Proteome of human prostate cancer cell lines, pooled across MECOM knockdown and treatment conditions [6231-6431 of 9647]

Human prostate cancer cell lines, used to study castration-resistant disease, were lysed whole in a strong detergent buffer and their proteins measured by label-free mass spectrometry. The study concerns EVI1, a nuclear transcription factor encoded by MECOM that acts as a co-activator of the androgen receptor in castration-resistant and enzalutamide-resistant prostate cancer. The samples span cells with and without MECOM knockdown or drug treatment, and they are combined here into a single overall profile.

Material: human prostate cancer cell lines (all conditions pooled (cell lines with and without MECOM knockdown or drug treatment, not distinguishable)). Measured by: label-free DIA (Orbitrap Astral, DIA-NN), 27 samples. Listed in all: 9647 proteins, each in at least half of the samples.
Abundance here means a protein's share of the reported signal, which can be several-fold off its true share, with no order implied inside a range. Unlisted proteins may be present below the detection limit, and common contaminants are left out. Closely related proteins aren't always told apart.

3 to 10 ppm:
- ACP6 – Lysophosphatidic acid phosphatase type 6
- AFF1 – AF4/FMR2 family member 1
- AGAP1 – Arf-GAP with GTPase, ANK repeat and PH domain-containing protein 1
- AKAP11 – A-kinase anchor protein 11
- ALG6 – Dolichyl pyrophosphate Man9GlcNAc2 alpha-1,3-glucosyltransferase
- ALKBH7 – Alpha-ketoglutarate-dependent dioxygenase alkB homolog 7, mitochondrial
- ANGEL2 – Protein angel homolog 2
- ANKRD22 – Ankyrin repeat domain-containing protein 22
- ANKRD46 – Ankyrin repeat domain-containing protein 46
- ANKRD54 – Ankyrin repeat domain-containing protein 54
- AP1AR – AP-1 complex-associated regulatory protein
- ARHGAP27 – Rho GTPase-activating protein 27
- ARID4A – AT-rich interactive domain-containing protein 4A
- ARL2BP – ADP-ribosylation factor-like protein 2-binding protein
- ASAP3 – Arf-GAP with SH3 domain, ANK repeat and PH domain-containing protein 3
- ATG4C – Cysteine protease ATG4C
- B3GALT6 – Beta-1,3-galactosyltransferase 6
- B4GALT7 – Beta-1,4-galactosyltransferase 7
- BBLN – Bublin coiled-coil protein
- BCL9 – B-cell CLL/lymphoma 9 protein
- BRCA1 – Breast cancer type 1 susceptibility protein
- BRMS1 – Breast cancer metastasis-suppressor 1
- BTBD2 – BTB/POZ domain-containing protein 2
- CAP2 – Adenylyl cyclase-associated protein 2
- CASTOR1 – Cytosolic arginine sensor for mTORC1 subunit 1
- CCDC106 – Coiled-coil domain-containing protein 106
- CCDC71 – Coiled-coil domain-containing protein 71
- CCM2 – Cerebral cavernous malformations 2 protein
- CDS1 – Phosphatidate cytidylyltransferase 1
- CDT1 – DNA replication factor Cdt1
- CEP152 – Centrosomal protein of 152 kDa
- CEP55 – Centrosomal protein of 55 kDa
- CHD7 – Chromodomain-helicase-DNA-binding protein 7
- CHKB – Choline/ethanolamine kinase
- CHPF2 – Chondroitin sulfate glucuronyltransferase
- CMTR2 – Cap-specific mRNA (nucleoside-2'-O-)-methyltransferase 2
- CPAP – Centrosomal P4.1-associated protein
- DLGAP4 – Disks large-associated protein 4
- DMXL2 – DmX-like protein 2
- DPM3 – Dolichol-phosphate mannosyltransferase subunit 3
- DPP8 – Dipeptidyl peptidase 8
- ELK1 – ETS domain-containing protein Elk-1
- EPN3 – Epsin-3
- EVI5L – EVI5-like protein
- FAT1 – Protocadherin Fat 1
- FBXL6 – F-box/LRR-repeat protein 6
- FBXO38 – F-box only protein 38
- FBXO42 – F-box only protein 42
- FLRT3 – Leucine-rich repeat transmembrane protein FLRT3
- GABPB2 – GA-binding protein subunit beta-2
- GATA6 – Transcription factor GATA-6
- GLB1L2 – Beta-galactosidase-1-like protein 2
- GLTP – Glycolipid transfer protein
- GPBP1L1 – Vasculin-like protein 1
- GSKIP – GSK3B-interacting protein
- GTPBP2 – GTP-binding protein 2
- H2BC26 – Histone H2B type 3-B
- HERC1 – Probable E3 ubiquitin-protein ligase HERC1
- HMGN3 – High mobility group nucleosome-binding domain-containing protein 3
- HOMEZ – Homeobox and leucine zipper protein Homez
- HOXC10 – Homeobox protein Hox-C10
- HSP90AB4P – Putative heat shock protein HSP 90-beta 4
- HTD2 – Hydroxyacyl-thioester dehydratase type 2, mitochondrial
- IFT56 – Intraflagellar transport protein 56
- IL17B – Interleukin-17B
- ILRUN – Protein ILRUN
- ING5 – Inhibitor of growth protein 5
- INO80B – INO80 complex subunit B
- INPP5B – Type II inositol 1,4,5-trisphosphate 5-phosphatase
- IRS1 – Insulin receptor substrate 1
- ITPKC – Inositol-trisphosphate 3-kinase C
- KANK2 – KN motif and ankyrin repeat domain-containing protein 2
- KAT5 – Histone acetyltransferase KAT5
- KBTBD2 – Kelch repeat and BTB domain-containing protein 2
- KBTBD4 – Kelch repeat and BTB domain-containing protein 4
- KCTD18 – BTB/POZ domain-containing protein KCTD18
- KCTD9 – BTB/POZ domain-containing protein KCTD9
- KEAP1 – Kelch-like ECH-associated protein 1
- KHDRBS2 – KH domain-containing, RNA-binding, signal transduction-associated protein 2
- KHK – Ketohexokinase
- KIAA0930 – Uncharacterized protein KIAA0930
- KIF5C – Kinesin heavy chain isoform 5C
- KLHDC3 – Kelch domain-containing protein 3
- LGALS8 – Galectin-8
- LIAS – Lipoyl synthase, mitochondrial
- LIN37 – Protein lin-37 homolog
- LMTK2 – Serine/threonine-protein kinase LMTK2
- LPCAT4 – Lysophospholipid acyltransferase LPCAT4
- LYRM1 – LYR motif-containing protein 1
- LZTR1 – Leucine-zipper-like transcriptional regulator 1
- MAD2L1BP – MAD2L1-binding protein
- MARVELD2 – MARVEL domain-containing protein 2
- MAU2 – MAU2 chromatid cohesion factor homolog
- MCTP2 – Multiple C2 and transmembrane domain-containing protein 2
- MED13L – Mediator of RNA polymerase II transcription subunit 13-like
- MEF2A – Myocyte-specific enhancer factor 2A
- MELTF – Melanotransferrin
- METTL9 – Protein-L-histidine N-pros-methyltransferase
- MEX3C – RNA-binding E3 ubiquitin-protein ligase MEX3C
- MGA – MAX gene-associated protein
- MISP3 – Uncharacterized protein MISP3
- MPZL2 – Myelin protein zero-like protein 2
- MSH6 – DNA mismatch repair protein Msh6
- MTMR12 – Myotubularin-related protein 12
- MTSS2 – Protein MTSS 2
- MUL1 – Mitochondrial ubiquitin ligase activator of NFKB 1
- MYORG – Myogenesis-regulating glycosidase
- N4BP1 – NEDD4-binding protein 1
- NCBP2AS2 – Protein NCBP2AS2
- NEK4 – Serine/threonine-protein kinase Nek4
- NOL4L – Nucleolar protein 4-like
- NRGN – Neurogranin
- NUMBL – Numb-like protein
- OGFOD2 – 2-oxoglutarate and iron-dependent oxygenase domain-containing protein 2
- PACS2 – Phosphofurin acidic cluster sorting protein 2
- PARP4 – Protein mono-ADP-ribosyltransferase PARP4
- PEDS1 – Plasmanylethanolamine desaturase 1
- PHACTR2 – Phosphatase and actin regulator 2
- PI4K2B – Phosphatidylinositol 4-kinase type 2-beta
- PIGX – GPI alpha-1,4-mannosyltransferase I, stabilizing subunit
- PITX1 – Pituitary homeobox 1
- PKIB – cAMP-dependent protein kinase inhibitor beta
- PLPP3 – Phospholipid phosphatase 3
- POLR3G – DNA-directed RNA polymerase III subunit RPC7
- POLR3GL – DNA-directed RNA polymerase III subunit RPC7-like
- PPIP5K1 – Inositol hexakisphosphate and diphosphoinositol-pentakisphosphate kinase 1
- PPP1R13B – Apoptosis-stimulating of p53 protein 1
- PPP1R18 – Phostensin
- PRKCZ – Protein kinase C zeta type
- PROSER1 – Proline and serine-rich protein 1
- PTAR1 – Protein prenyltransferase alpha subunit repeat-containing protein 1
- PTPN9 – Tyrosine-protein phosphatase non-receptor type 9
- R3HCC1 – R3H and coiled-coil domain-containing protein 1
- RAB11FIP5 – Rab11 family-interacting protein 5
- RAB19 – Ras-related protein Rab-19
- RAB20 – Ras-related protein Rab-20
- RANGRF – Ran guanine nucleotide release factor
- RC3H1 – Roquin-1
- RFX1 – MHC class II regulatory factor RFX1
- RHOB – Rho-related GTP-binding protein RhoB
- RHOD – Rho-related GTP-binding protein RhoD
- RNF187 – E3 ubiquitin-protein ligase RNF187
- RNF25 – E3 ubiquitin-protein ligase RNF25
- RTN1 – Reticulon-1
- RUNDC1 – RUN domain-containing protein 1
- SASH1 – SAM and SH3 domain-containing protein 1
- SCAI – Protein SCAI
- SERINC1 – Serine incorporator 1
- SERPINB8 – Serpin B8
- SESN3 – Sestrin-3
- SHKBP1 – SH3KBP1-binding protein 1
- SIRT1 – NAD-dependent protein deacetylase sirtuin-1
- SLC25A44 – Solute carrier family 25 member 44
- SLC26A2 – Sulfate transporter
- SLU7 – Pre-mRNA-splicing factor SLU7
- SLX4 – Structure-specific endonuclease subunit SLX4
- SMUG1 – Single-strand selective monofunctional uracil DNA glycosylase
- SNAP47 – Synaptosomal-associated protein 47
- SPIDR – DNA repair-scaffolding protein
- SPINDOC – Spindlin interactor and repressor of chromatin-binding protein
- SREBF1 – Sterol regulatory element-binding protein 1
- SSX2IP – Afadin- and alpha-actinin-binding protein
- STX2 – Syntaxin-2
- SUCO – SUN domain-containing ossification factor
- SUV39H2 – Histone-lysine N-methyltransferase SUV39H2
- SYNGR1 – Synaptogyrin-1
- SYT7 – Synaptotagmin-7
- TAP1 – Antigen peptide transporter 1
- TARS3 – Threonine--tRNA ligase 2, cytoplasmic
- TBL1X – F-box-like/WD repeat-containing protein TBL1X
- TCF3 – Transcription factor E2-alpha
- TMEM208 – Transmembrane protein 208
- TMEM259 – Membralin
- TMOD2 – Tropomodulin-2
- TNFRSF10A – Tumor necrosis factor receptor superfamily member 10A
- TOB1 – Protein Tob1
- TPRG1L – Tumor protein p63-regulated gene 1-like protein
- TRADD – Tumor necrosis factor receptor type 1-associated DEATH domain protein
- TRIM5 – Tripartite motif-containing protein 5
- TTC33 – Tetratricopeptide repeat protein 33
- TXNDC11 – Thioredoxin domain-containing protein 11
- UBASH3B – Ubiquitin-associated and SH3 domain-containing protein B
- UBTD2 – Ubiquitin domain-containing protein 2
- UNC93B1 – Protein unc-93 homolog B1
- URM1 – Ubiquitin-related modifier 1
- USF1 – Upstream stimulatory factor 1
- USP33 – Ubiquitin carboxyl-terminal hydrolase 33
- USP34 – Ubiquitin carboxyl-terminal hydrolase 34
- USP42 – Ubiquitin carboxyl-terminal hydrolase 42
- USP43 – Ubiquitin carboxyl-terminal hydrolase 43
- WDR45 – WD repeat domain phosphoinositide-interacting protein 4
- WLS – Protein wntless homolog
- XRCC3 – DNA repair protein XRCC3
- YIPF2 – Protein YIPF2
- ZCCHC17 – Zinc finger CCHC domain-containing protein 17
- ZDHHC3 – Palmitoyltransferase ZDHHC3
- ZFC3H1 – Zinc finger C3H1 domain-containing protein
- ZHX3 – Zinc fingers and homeoboxes protein 3
- ZNF205 – Transcriptional repressor RHIT
- ZNF627 – Zinc finger protein 627
- ZNF813 – Zinc finger protein 813